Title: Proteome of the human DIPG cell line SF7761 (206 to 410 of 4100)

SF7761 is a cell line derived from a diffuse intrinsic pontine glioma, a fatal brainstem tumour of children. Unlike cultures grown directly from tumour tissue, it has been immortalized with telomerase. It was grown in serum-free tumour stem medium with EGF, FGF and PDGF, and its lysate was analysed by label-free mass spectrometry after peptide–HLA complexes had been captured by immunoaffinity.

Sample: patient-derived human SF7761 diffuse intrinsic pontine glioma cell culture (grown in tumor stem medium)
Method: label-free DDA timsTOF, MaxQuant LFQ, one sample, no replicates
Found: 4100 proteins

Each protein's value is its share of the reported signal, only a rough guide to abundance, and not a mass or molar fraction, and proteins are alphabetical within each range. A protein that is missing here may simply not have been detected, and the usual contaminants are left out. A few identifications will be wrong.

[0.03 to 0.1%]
gene,protein_id
ABCD3,P28288
ACADVL,P49748
ACAT2,Q9BWD1
ACO2,Q99798
ACTR2,P61160
ACTR3,P61158
ADGRG1,Q9Y653
AHCY,P23526
AIMP2,Q13155
AKR1A1,P14550
AKR1B1,P15121
ALDH9A1,P49189
ANP32B,Q92688
AP2M1,Q96CW1
APEX1,P27695
APMAP,Q9HDC9
ARHGDIA,P52565
ASAH1,Q13510
ATIC,P31939
ATP5MJ,P56378
ATP5PB,P24539
BLVRA,P53004
CAD,P27708
CALU,O43852
CAND1,Q86VP6
CBX3,Q13185
CCT5,P48643
CCT6A,P40227
CCT8,P50990
CD63,P08962
CD9,P21926
CDS2,O95674
CKAP4,Q07065
CORO1C,Q9ULV4
CPNE1,Q99829
CPNE2,Q96FN4
CPNE3,O75131
CRAT,P43155
DARS1,P14868
DDT/DDTL,P30046
DDX17,Q92841
DHCR7,Q9UBM7
DHX9,Q08211
DLAT,P10515
DPYSL3,Q14195
ECHS1,P30084
EEF1B2,P24534
EEF1D,P29692
EIF4H,Q15056
EPHX1,P07099
ERBIN,Q96RT1
ERP29,P30040
ESYT1,Q9BSJ8
ETFA,P13804
FDPS,P14324
FEN1,P39748
FH,P07954
FLNA,P21333
FLOT1,O75955
FTL,P02792
FUS,P35637
GAA,P10253
GALNT2,Q10471
GBA1,P04062
GMPS,P49915
GNAI2,P04899
GOLT1B,Q9Y3E0
GPC1,P35052
GPD2,P43304
GSN,P06396
GSTO1,P78417
H1-4,P10412
HACD3,Q9P035
HDAC2,Q92769
HEXA,P06865
HEXB,P07686
HINT1,P49773
HK1,P19367
HMGCS1,Q01581
HNRNPAB,Q99729
HNRNPR,O43390
HSD17B12,Q53GQ0
HSP90AB2P,Q58FF8
IARS2,Q9NSE4
IGF2BP2,Q9Y6M1
IGF2BP3,O00425
ILF2,Q12905
IMMT,Q16891
IPO7,O95373
IPO9,Q96P70
KHDRBS1,Q07666
KHSRP,Q92945
LAMP1,P11279
LBR,Q14739
LGALS3BP,Q08380
LMNB1,P20700
LNPK,Q9C0E8
LRPPRC,P42704
LRRC59,Q96AG4
MAP1B,P46821
MAP2,P11137
MAPRE1,Q15691
MATR3,P43243
MCM7,P33993
MDH1,P40925
MOGS,Q13724
MT-ATP6,P00846
MTHFD1,P11586
MTTP,P55157
NACA,E9PAV3
NAGA,P17050
NAXE,Q8NCW5
NCL,P19338
NCOR1,O75376
NDUFA13,Q9P0J0
NDUFA9,Q16795
NNT,Q13423
NPC2,P61916
NQO1,P15559
NUDT21,O43809
NUTF2,P61970
PA2G4,Q9UQ80
PAICS,P22234
PAPSS1,O43252
PARP1,P09874
PCYOX1,Q9UHG3
PDHB,P11177
PEA15,Q15121
PGD,P52209
PGRMC2,O15173
PHGDH,O43175
PLIN3,O60664
PLOD1,Q02809
PPA2,Q9H2U2
PPM1G,O15355
PPP2R1A,P30153
PPT1,P50897
PRDX5,P30044
PRKDC,P78527
PRP4K,Q13523
PSMB1,P20618
PSMB2,P49721
PSMD3,O43242
PTAR1,Q7Z6K3
PTPRZ1,P23471
QKI,Q96PU8
QPRT,Q15274
RAB10,P61026
RAB1A,P62820
RAB5C,P51148
RAB6A,P20340
RAC1,P63000
RACK1,P63244
RBBP4,Q09028
RPL11,P62913
RPL12,P30050
RPL21,P46778
RPL32,P62910
RPL4,P36578
RPL6,Q02878
RPL7,P18124
RPLP1,P05386
RPS17,P08708
RPS27,P42677
RTN3,O95197
S100B,P04271
SCARB2,Q14108
SCCPDH,Q8NBX0
SCRN1,Q12765
SEC23A,Q15436
SF1,Q15637
SFXN1,Q9H9B4
SLC44A1,Q8WWI5
SNRPF,P62306
SOD1,P00441
SRI,P30626
SRSF1,Q07955
SSBP1,Q04837
SSR4,P51571
STIP1,P31948
SURF4,O15260
TAPBP,O15533
TARDBP,Q13148
TBL2,Q9Y4P3
TCP1,P17987
TECR,Q9NZ01
TF,P02787
TFRC,P02786
TMED10,P49755
TOMM40,O96008
TRIM28,Q13263
TSPO,P30536
TUBB2A,Q13885
TXNDC12,O95881
U2AF1/U2AF1L4,Q01081
UBE2L3,P68036
UGGT1,Q9NYU2
UQCRB,P14927
UQCRQ,O14949
USP7,Q93009
VAT1,Q99536
VKORC1L1,Q8N0U8
WARS1,P23381
YWHAG,P61981
ZYX,Q15942